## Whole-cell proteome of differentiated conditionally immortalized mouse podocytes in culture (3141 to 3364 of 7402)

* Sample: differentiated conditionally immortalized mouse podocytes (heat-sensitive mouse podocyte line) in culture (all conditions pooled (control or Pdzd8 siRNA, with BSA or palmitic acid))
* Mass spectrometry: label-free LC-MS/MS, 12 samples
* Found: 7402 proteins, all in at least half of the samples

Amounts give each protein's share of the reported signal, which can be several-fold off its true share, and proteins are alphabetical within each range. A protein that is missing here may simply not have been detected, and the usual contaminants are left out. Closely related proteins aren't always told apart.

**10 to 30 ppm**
* Abcb7 (Iron-sulfur clusters transporter ABCB7, mitochondrial) [Q61102]
* Abcg2 (Broad substrate specificity ATP-binding cassette transporter ABCG2) [Q7TMS5]
* Abhd10 (Palmitoyl-protein thioesterase ABHD10, mitochondrial) [Q6PE15]
* Adi1 (Acireductone dioxygenase) [Q99JT9]
* Agap1 (Arf-GAP with GTPase, ANK repeat and PH domain-containing protein 1) [Q8BXK8]
* Aida (Axin interactor, dorsalization-associated protein) [Q8C4Q6]
* Akt3 (RAC-gamma serine/threonine-protein kinase) [Q9WUA6]
* Aldh1a7 (Aldehyde dehydrogenase, cytosolic 1) [O35945]
* Anapc7 (Anaphase-promoting complex subunit 7) [Q9WVM3]
* Ankhd1 (Ankyrin repeat and KH domain containing 1) [E9PUR0]
* Ap4e1 (AP-4 complex subunit epsilon-1) [Q80V94]
* Arhgap12 (Rho GTPase-activating protein 12) [Q8C0D4]
* Arhgap24 (Rho GTPase-activating protein 24) [Q8C4V1]
* Arhgap42 (Rho GTPase-activating protein 42) [B2RQE8]
* Arhgef10 (Rho guanine nucleotide exchange factor 10) [Q8C033]
* Armc10 (Armadillo repeat-containing protein 10) [Q9D0L7]
* Atg16l1 (Autophagy-related protein 16-1) [Q8C0J2]
* Atg5 (Autophagy protein 5) [Q99J83]
* Atp13a3 (Polyamine-transporting ATPase 13A3) [Q5XF89]
* Banf1 (Barrier-to-autointegration factor) [O54962]
* Bcas2 (Pre-mRNA-splicing factor SPF27) [Q9D287]
* Bcat2 (Branched-chain-amino-acid aminotransferase, mitochondrial) [O35855]
* Brd3 (Bromodomain-containing protein 3) [Q8K2F0]
* Ccdc9b (Coiled-coil domain-containing protein 9B) [A3KGF9]
* Cdc123 (Translation initiation factor eIF2 assembly protein) [Q8CII2]
* Chchd4 (Mitochondrial intermembrane space import and assembly protein 40) [Q8VEA4]
* Chpt1 (Cholinephosphotransferase 1) [Q8C025]
* Chuk (Inhibitor of nuclear factor kappa-B kinase subunit alpha) [Q60680]
* Clcn7 (H(+)/Cl(-) exchange transporter 7) [O70496]
* Cnnm3 (Metal transporter CNNM3) [Q32NY4]
* Cog6 (Conserved oligomeric Golgi complex subunit 6) [Q8R3I3]
* Commd3 (COMM domain-containing protein 3) [Q63829]
* Cpt1c (Palmitoyl thioesterase CPT1C) [Q8BGD5]
* Csnk1d (Casein kinase I isoform delta) [Q9DC28]
* Ctif (CBP80/20-dependent translation initiation factor) [Q6PEE2]
* Cyp51a1 (Lanosterol 14-alpha demethylase) [Q8K0C4]
* Dbi (Acyl-CoA-binding protein) [P31786]
* Dcakd (Dephospho-CoA kinase domain-containing protein) [Q8BHC4]
* Dctn3 (Dynactin subunit 3) [Q9Z0Y1]
* Dctn6 (Dynactin subunit 6) [Q9WUB4]
* Ddhd2 (Triacylglycerol hydrolase DDHD2) [Q80Y98]
* Ddx20 (Probable ATP-dependent RNA helicase DDX20) [Q9JJY4]
* Dennd2a (DENN domain-containing protein 2A) [Q8C4S8]
* Dhcr7 (7-dehydrocholesterol reductase) [O88455]
* Dhx57 (Putative ATP-dependent RNA helicase DHX57) [Q6P5D3]
* Dis3l2 (DIS3-like exonuclease 2) [Q8CI75]
* Dnajc8 (DnaJ homolog subfamily C member 8) [Q6NZB0]
* Dpp8 (Dipeptidyl peptidase 8) [Q80YA7]
* Ech1 (Delta(3,5)-Delta(2,4)-dienoyl-CoA isomerase, mitochondrial) [O35459]
* Ecsit (Evolutionarily conserved signaling intermediate in Toll pathway, mitochondrial) [Q9QZH6]
* Edem3 (ER degradation-enhancing alpha-mannosidase-like protein 3) [Q2HXL6]
* Eif2ak2 (Interferon-induced, double-stranded RNA-activated protein kinase) [Q03963]
* Elmod2 (ELMO domain-containing protein 2) [Q8BGF6]
* Emc10 (ER membrane protein complex subunit 10) [Q3TAS6]
* Emc8 (ER membrane protein complex subunit 8) [O70378]
* Epn1 (Epsin-1) [Q80VP1]
* Ercc3 (General transcription and DNA repair factor IIH helicase/translocase subunit XPB) [P49135]
* Eri3 (ERI1 exoribonuclease 3) [Q8C460]
* Evc2 (Limbin) [Q8K1G2]
* Fam20b (Glycosaminoglycan xylosylkinase) [Q8VCS3]
* Fam234a (Protein FAM234A) [Q8C0Z1]
* Fbxo38 (F-box only protein 38) [Q8BMI0]
* Fbxw9 (F-box and WD-40 domain protein 9) [F8VPX2]
* Fcsk (L-fucose kinase) [Q7TMC8]
* Fhip2a (FHF complex subunit HOOK interacting protein 2A) [Q8CDM8]
* Fhod3 (FH1/FH2 domain-containing protein 3) [Q76LL6]
* Fmnl1 (Formin-like protein 1) [Q9JL26]
* Fmr1 (Fragile X messenger ribonucleoprotein 1) [P35922]
* Gatd1 (Glutamine amidotransferase-like class 1 domain-containing protein 1) [Q8BFQ8]
* Gemin5 (Gem-associated protein 5) [Q8BX17]
* Git1 (ARF GTPase-activating protein GIT1) [Q68FF6]
* Gmip (GEM-interacting protein) [Q6PGG2]
* Gnpda2 (Glucosamine-6-phosphate deaminase 2) [Q9CRC9]
* Gpr107 (Protein GPR107) [Q8BUV8]
* Gpr39 (G-protein coupled receptor 39) [Q5U431]
* Gramd4 (GRAM domain-containing protein 4) [Q8CB44]
* Grk2 (Beta-adrenergic receptor kinase 1) [Q99MK8]
* Gsdmd (Gasdermin-D) [Q9D8T2]
* Gtf2b (Transcription initiation factor IIB) [P62915]
* Gtf2e2 (General transcription factor IIE subunit 2) [Q9D902]
* Gtf2f1 (General transcription factor IIF subunit 1) [Q3THK3]
* Gtf3c3 (General transcription factor IIIC, polypeptide 3) [Q3TMP1]
* H1-5 (Histone H1.5) [P43276]
* Hdac3 (Histone deacetylase 3) [O88895]
* Hs6st1 (Heparan-sulfate 6-O-sulfotransferase 1) [Q9QYK5]
* Htatsf1 (17S U2 SnRNP complex component HTATSF1) [Q8BGC0]
* Iah1 (Isoamyl acetate-hydrolyzing esterase 1 homolog) [Q9DB29]
* Ids (Iduronate 2-sulfatase) [Q08890]
* Ifit3 (Interferon-induced protein with tetratricopeptide repeats 3) [Q64345]
* Ift122 (Intraflagellar transport protein 122 homolog) [Q6NWV3]
* Il1rap (Interleukin-1 receptor accessory protein) [Q61730]
* Ints10 (Integrator complex subunit 10) [Q8K2A7]
* Ints11 (Integrator complex subunit 11) [Q9CWS4]
* Ints4 (Integrator complex subunit 4) [Q8CIM8]
* Itch (E3 ubiquitin-protein ligase Itchy) [Q8C863]
* Itpa (Inosine triphosphate pyrophosphatase) [Q9D892]
* Kctd10 (BTB/POZ domain-containing adapter for CUL3-mediated RhoA degradation protein 3) [Q922M3]
* Kdm2a (Lysine-specific demethylase 2A) [P59997]
* Kiaa1671 (Uncharacterized protein KIAA1671) [Q8BRV5]
* Kifbp (KIF-binding protein) [Q6ZPU9]
* Klhl26 (Kelch-like protein 26) [Q8BGY4]
* Lats1 (Serine/threonine-protein kinase LATS1) [Q8BYR2]
* Ldlr (Low-density lipoprotein receptor) [P35951]
* Lgals9 (Galectin-9) [O08573]
* Lpcat2 (Lysophosphatidylcholine acyltransferase 2) [Q8BYI6]
* Lrrk1 (Leucine-rich repeat serine/threonine-protein kinase 1) [Q3UHC2]
* Lsm14a (Protein LSM14 homolog A) [Q8K2F8]
* Map2k7 (Dual specificity mitogen-activated protein kinase kinase 7) [Q8CE90]
* Marchf5 (E3 ubiquitin-protein ligase MARCHF5) [Q3KNM2]
* Mbd2 (Methyl-CpG-binding domain protein 2) [Q9Z2E1]
* Mbd3 (Methyl-CpG-binding domain protein 3) [Q9Z2D8]
* Me3 (NADP-dependent malic enzyme, mitochondrial) [Q8BMF3]
* Med23 (Mediator of RNA polymerase II transcription subunit 23) [Q80YQ2]
* Mepce (7SK snRNA methylphosphate capping enzyme) [Q8K3A9]
* Mettl3 (N(6)-adenosine-methyltransferase catalytic subunit METTL3) [Q8C3P7]
* Mindy3 (Ubiquitin carboxyl-terminal hydrolase MINDY-3) [Q9CV28]
* Mocs3 (Adenylyltransferase and sulfurtransferase MOCS3) [A2BDX3]
* Mrpl38 (Large ribosomal subunit protein mL38) [Q8K2M0]
* Mrps22 (Small ribosomal subunit protein mS22) [Q9CXW2]
* Mrps30 (Large ribosomal subunit protein mL65) [Q9D0G0]
* Mtcl2 (Microtubule cross-linking factor 2) [E1U8D0]
* Mtcl3 (Microtubule cross-linking factor 3) [Q6NZL0]
* Myadm (Myeloid-associated differentiation marker) [O35682]
* Naa40 (N-alpha-acetyltransferase 40) [Q8VE10]
* Nacc1 (Nucleus accumbens-associated protein 1) [Q7TSZ8]
* Nadk2 (NAD kinase 2, mitochondrial) [Q8C5H8]
* Nagpa (N-acetylglucosamine-1-phosphodiester alpha-N-acetylglucosaminidase) [Q8BJ48]
* Ncbp3 (Nuclear cap-binding protein subunit 3) [Q8BZR9]
* Nop2 (28S rRNA (cytosine-C(5))-methyltransferase) [Q922K7]
* Nudt16l1 (Tudor-interacting repair regulator protein) [Q8VHN8]
* Obsl1 (Obscurin-like protein 1) [D3YYU8]
* Ovca2 (Esterase OVCA2) [Q9D7E3]
* P3h4 (Endoplasmic reticulum protein SC65) [Q8K2B0]
* Pan3 (PAN2-PAN3 deadenylation complex subunit Pan3) [Q640Q5]
* Parp9 (Protein mono-ADP-ribosyltransferase PARP9) [Q8CAS9]
* Paxbp1 (PAX3- and PAX7-binding protein 1) [P58501]
* Pde4dip (Myomegalin) [Q80YT7]
* Pdk1 ([Pyruvate dehydrogenase (acetyl-transferring)] kinase isozyme 1, mitochondrial) [Q8BFP9]
* Pik3ca (Phosphatidylinositol 4,5-bisphosphate 3-kinase catalytic subunit alpha isoform) [P42337]
* Pitpnm2 (Membrane-associated phosphatidylinositol transfer protein 2) [Q6ZPQ6]
* Plce1 (1-phosphatidylinositol 4,5-bisphosphate phosphodiesterase epsilon-1) [Q8K4S1]
* Pnn (Pinin) [O35691]
* Ppih (Peptidyl-prolyl cis-trans isomerase H) [Q9D868]
* Ppox (Protoporphyrinogen oxidase) [P51175]
* Ppp2r5c (Serine/threonine-protein phosphatase 2A 56 kDa regulatory subunit gamma isoform) [Q60996]
* Ppp2r5e (Serine/threonine-protein phosphatase 2A 56 kDa regulatory subunit epsilon isoform) [Q61151]
* Prrc1 (Protein PRRC1) [Q3UPH1]
* Ptpn2 (Tyrosine-protein phosphatase non-receptor type 2) [Q06180]
* Ptprs (Receptor-type tyrosine-protein phosphatase S) [B0V2N1]
* Rab1a (Ras-related protein Rab-1A) [P62821]
* Rae1 (mRNA export factor) [Q8C570]
* Rap1b (Ras-related protein Rap-1b) [Q99JI6]
* Rapgef1 (Rap guanine nucleotide exchange factor (GEF) 1) [A0A5F8MPI9]
* Rars2 (Probable arginine--tRNA ligase, mitochondrial) [Q3U186]
* Rbm22 (Pre-mRNA-splicing factor RBM22) [Q8BHS3]
* Rbsn (Rabenosyn-5) [Q80Y56]
* Rnf25 (E3 ubiquitin-protein ligase RNF25) [Q9QZR0]
* Ror1 (Inactive tyrosine-protein kinase transmembrane receptor ROR1) [Q9Z139]
* Rpl22l1 (Ribosomal protein eL22-like 1) [Q9D7S7]
* Rpl38 (Large ribosomal subunit protein eL38) [Q9JJI8]
* Samd4b (Protein Smaug homolog 2) [Q80XS6]
* Sbf2 (Myotubularin-related protein 13) [E9PXF8]
* Sec61b (Protein transport protein Sec61 subunit beta) [Q9CQS8]
* Sesn2 (Sestrin-2) [P58043]
* Shoc2 (Leucine-rich repeat protein SHOC-2) [O88520]
* Sin3a (Paired amphipathic helix protein Sin3a) [Q60520]
* Slc25a17 (Peroxisomal membrane protein PMP34) [O70579]
* Slc31a1 (High affinity copper uptake protein 1) [Q8K211]
* Slc4a11 (Solute carrier family 4 member 11) [A2AJN7]
* Slc9a1 (Sodium/hydrogen exchanger 1) [Q61165]
* Smarca2 (SWI/SNF-related matrix-associated actin-dependent regulator of chromatin subfamily A member 2) [Q6DIC0]
* Smg1 (Serine/threonine-protein kinase SMG1) [Q8BKX6]
* Snta1 (Alpha-1-syntrophin) [Q61234]
* Snupn (Snurportin-1) [Q80W37]
* Snx12 (Sorting nexin-12) [O70493]
* Spats2 (Spermatogenesis-associated serine-rich protein 2) [Q8K1N4]
* Spg11 (Spatacsin) [Q3UHA3]
* Sphk2 (Sphingosine kinase 2) [Q9JIA7]
* Spryd4 (SPRY domain-containing protein 4) [Q91WK1]
* Stau2 (Double-stranded RNA-binding protein Staufen homolog 2) [Q8CJ67]
* Steep1 (STING ER exit protein) [Q8VDP2]
* Stim2 (Stromal interaction molecule 2) [P83093]
* Stx3 (Syntaxin-3) [Q64704]
* Tacc2 (Transforming acidic coiled-coil-containing protein 2) [Q9JJG0]
* Tatdn1 (Deoxyribonuclease TATDN1) [Q6P8M1]
* Tbc1d1 (TBC1 domain family member 1) [Q60949]
* Tbl3 (Transducin beta-like protein 3) [Q8C4J7]
* Tceal9 (Transcription elongation factor A protein-like 9) [Q9DD24]
* Tcp11l2 (T-complex protein 11-like protein 2) [Q8K1H7]
* Tm7sf3 (Transmembrane 7 superfamily member 3) [Q9CRG1]
* Tmed3 (Transmembrane emp24 domain-containing protein 3) [Q78IS1]
* Tmem104 (Transmembrane protein 104) [Q3TB48]
* Tmlhe (Trimethyllysine dioxygenase, mitochondrial) [Q91ZE0]
* Tnip1 (TNFAIP3-interacting protein 1) [Q9WUU8]
* Tpm2 (Tropomyosin beta chain) [P58774]
* Trappc10 (Trafficking protein particle complex subunit 10) [Q3TLI0]
* Trmt1 (tRNA (guanine(26)-N(2))-dimethyltransferase) [Q3TX08]
* Tsc1 (Hamartin) [Q9EP53]
* Ttc13 (Tetratricopeptide repeat domain 13) [A0A1L1SSC7]
* Ttc28 (Tetratricopeptide repeat protein 28) [Q80XJ3]
* Tut4 (Terminal uridylyltransferase 4) [B2RX14]
* Ubap1 (Ubiquitin-associated protein 1) [Q8BH48]
* Ube2j1 (Ubiquitin-conjugating enzyme E2 J1) [Q9JJZ4]
* Uevld (Ubiquitin-conjugating enzyme E2 variant 3) [Q3U1V6]
* Ufsp2 (Ufm1-specific protease 2) [Q99K23]
* Uri1 (Unconventional prefoldin RPB5 interactor) [Q3TLD5]
* Uxs1 (UDP-glucuronic acid decarboxylase 1) [Q91XL3]
* Vangl1 (Vang-like protein 1) [Q80Z96]
* Veph1 (Ventricular zone-expressed PH domain-containing protein 1) [A1A535]
* Vnn1 (Pantetheinase) [Q9Z0K8]
* Vps33b (Vacuolar protein sorting-associated protein 33B) [P59016]
* Vps52 (Vacuolar protein sorting-associated protein 52 homolog) [Q8C754]
* Wdr36 (WD repeat domain 36) [Q3TAQ9]
* Wdr47 (WD repeat-containing protein 47) [Q8CGF6]
* Wdr5 (WD repeat-containing protein 5) [P61965]
* Wtap (Pre-mRNA-splicing regulator WTAP) [Q9ER69]
* Xpo4 (Exportin-4) [Q9ESJ0]
* Yars2 (Tyrosine--tRNA ligase, mitochondrial) [Q8BYL4]
* Zdhhc20 (Palmitoyltransferase ZDHHC20) [Q5Y5T1]
* Zdhhc5 (Palmitoyltransferase ZDHHC5) [Q8VDZ4]
* Zfp36l1 (mRNA decay activator protein ZFP36L1) [P23950]
* Znf622 (Cytoplasmic 60S subunit biogenesis factor ZNF622) [Q91VY9]
* Zng1 (Zinc-regulated GTPase metalloprotein activator 1) [Q8VEH6]
* Zw10 (Centromere/kinetochore protein zw10 homolog) [O54692]